# 732949 (Ferritin), Bombyx mori [Q1HQ02]

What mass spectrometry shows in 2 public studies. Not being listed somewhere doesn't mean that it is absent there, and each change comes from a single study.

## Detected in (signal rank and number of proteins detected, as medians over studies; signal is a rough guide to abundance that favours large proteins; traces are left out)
• egg [#170 of 1900 (1 study)]
• cocoon shell [#61 of 92 (1 study)]
• pupa [#320 of 2500 (1 study)]